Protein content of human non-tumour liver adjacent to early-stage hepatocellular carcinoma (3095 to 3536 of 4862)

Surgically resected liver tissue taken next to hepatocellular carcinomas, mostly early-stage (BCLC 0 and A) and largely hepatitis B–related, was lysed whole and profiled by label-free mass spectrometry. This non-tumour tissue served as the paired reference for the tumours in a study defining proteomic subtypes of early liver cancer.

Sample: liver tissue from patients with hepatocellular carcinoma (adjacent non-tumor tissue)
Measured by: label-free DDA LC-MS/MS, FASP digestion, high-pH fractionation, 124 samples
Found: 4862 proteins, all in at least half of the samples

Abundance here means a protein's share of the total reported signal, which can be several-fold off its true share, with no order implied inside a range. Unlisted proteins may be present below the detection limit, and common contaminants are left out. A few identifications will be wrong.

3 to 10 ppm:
AAMP
ABCB10
ABCB6
ABCD1
ABHD12
ACAP2
ACOT7
ACOT8
ADGRE5
AEBP1
AGMO
AGPAT1
AKAP13
AKT1S1
ALAS1
ALG6
ALG9
AMFR
ANGPTL3
ANKRD28
ANKRD44
ANO1
AP3S1
APPL2
ARAP1
ARFGAP1
ARFGAP3
ARHGEF6
ARHGEF7
ARMCX3
ASCC3
ATG4B
ATP2B1
ATP2B2
ATRN
BACC1
BAG2
BAG5
BCAT2
BCCIP
BCHE
BSDC1
BTN3A3
C17orf75
C1orf50
C4BPB
CAMK2B
CAMP
CAP2
CAPN7
CASP3
CASP8
CAVIN3
CC2D1A
CCDC51
CCDC6
CD151
CD38
CDIPT
CDK5
CDKN2AIP
CELF1
CEPT1
CFHR2
CHP1
CIAO2B
CIAO3
CIAPIN1
CLASP1
COG4
COG5
COMMD10
COMMD2
COMMD5
COMMD8
COPG2
CPB2
CPD
CPN2
CPSF7
CRADD
CRYZL1
CTNNBL1
CUTC
CYBC1
CYGB
CYP2C18
CYP4A22
DCTD
DDX23
DGUOK
DHFR
DHX29
DIP2B
DIS3
DNAJB12
DOLPP1
DR1
DYNLT3
ECE1
EFHD1
EFL1
EIF4EBP2
EIPR1
ELOVL5
ELP3
EMC7
ENDOD1
ENDOU
EPB41L3
EPB41L5
EPB42
ESRP2
ETNPPL
EXOC3
EXOC8
FAM8A1
FAM98A
FAM98C
FARP2
FBLL1
FBLN5
FBXO22
FCHO2
FES
FHL2
FMR1
FNBP1
FOXRED1
FTO
GALNS
GCA
GEMIN5
GET4
GFER
GIPC2
GLIPR2
GLYR1
GMPR
GNG7
GOSR1
GPD2
GPNMB
GRK2
GRN
GTPBP1
GUCY1B1
GUSB
H2BC21/H2BC3/H2BC17/…
HDGFL2
HECTD3
HEXIM1
HGH1
HIGD2A
HNRNPLL
HOOK3
HPN
HPR
HSBP1
HSP90AB4P
HSPA2
HSPBP1
IFT25
IFT27
IGHV1-2
IGKV1D-33
IGKV3-15
IL18
IMPACT
INSR
IQSEC1
IREB2
IRF3
ITCH
ITGAL
ITGB5
ITPRID2
KIF21A
KLC1
LAMA5
LAMTOR2
LAMTOR4
LARP4
LCLAT1
LDAH
LETMD1
LGALS3
LGALS9
LIMA1
LIMD1
LIPC
LMAN2L
LMBRD1
LMF1
LPIN2
LSM4
LXN
MAL2
MAN2B2
MAP2K6
MECP2
METTL26
MICOS13
MLXIPL
MMS19
MOB4
MOCS3
MPRIP
MRC2
MRPL11
MRPL4
MRPL44
MRPS31
MRPS34
MRPS7
MRPS9
MT-ND1
MT-ND4
MT-ND5
MTHFR
MTMR10
MTMR12
MYCBP
MYD88
MYL1
MYO1F
MYO5B
NAA10
NADSYN1
NAPG
NBEAL1
NCK1
NCKAP1L
NDUFAF2
NDUFAF4
NDUFAF7
NDUFS6
NEDD8
NFIC
NGFR
NIBAN1
NID1
NIPSNAP2
NLRX1
NMI
NMNAT1
NOL3
NSD2
NTMT1
NTPCR
NUDT3
NUDT8
NUP153
NUP160
NUP50
NUP62
NUP98
OARD1
OCLN
OSBPL8
OSBPL9
OVCA2
PALS2
PARS2
PCDH1
PDF
PDPR
PDS5A
PDS5B
PFDN6
PFKP
PGGT1B
PIK3R4
PIP4K2C
PLCB3
PLEKHA6
PLPP3
PLRG1
PNN
POGLUT3
POLR2A
PPFIBP1
PPID
PPP1R8
PPP2R5E
PPP4C
PPP4R3A
PROC
PRPF31
PRPF4
PRPF40A
PRPF6
PRRC2C
PRUNE1
PSIP1
PSPC1
PUM2
PURB
PUS1
RAB4A
RBM12
RBM4
RBX1
RCC1
REPS1
RHEB
RIPK1
RNF114
RNF14
RPS6KA1
RRAGC
RSL1D1
S100A12
SCAMP3
SCD
SCYL2
SDCBP
SEC16B
SEH1L
SEPTIN4
SETD3
SF3B5
SH3BP1
SH3GLB2
SH3KBP1
SH3PXD2A
SIRT2
SLC13A5
SLC16A2
SLC25A46
SLC30A7
SLC35D1
SLC38A10
SLC43A1
SLC6A12
SLC7A2
SLTM
SMAP
SMYD5
SNRNP40
SNRPG/SNRPGP15
SNTB2
SNX12
SNX17
SON
SORL1
SPG11
SPG21
SPHK2
SPPL2A
SPTLC1
SRRM1
SRSF11
SSH3
STAM
STAMBP
STK10
STRN
STRN3
STX8
SUPT5H
SWAP70
TAB1
TAOK3
TBC1D23
TBC1D5
TBCD
TBCEL
TBK1
TBL1XR1
TCEA3
TCOF1
TES
TEX264
TFB2M
TFRC
TIMM9
TLN2
TM9SF1
TMED1
TMEM222
TMUB1
TNPO2
TOR1A
TPSAB1/TPSB2
TRADD
TRIM22
TRMT112
TSG101
TTC1
U2AF1
U2SURP
UBA52
UBE2G2
UBE2O
UBXN6
UCHL1
UNC45A
USE1
USP4
VCPIP1
VNN1
VPS13A
VWF
WASL
WDR81
WDR91
ZNF638

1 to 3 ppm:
ARFGEF1
CHN2
CNN1
COG2
COMMD1
ERGIC3
GLS
HTATSF1
IGKV1D-12
LGALS8
MAPK9
MASP1
MBLAC2
MRPL49
MRPS17
MYBBP1A
NUP107
NUP54
PFDN4
PHLDB2
PLSCR4
PPP6R1
PTP4A2
RALGAPB
ROMO1
SBF1
SF3B6
SLC31A1
SNAP29
TCIRG1
TRPA1
WAS
ZFP90
ZZEF1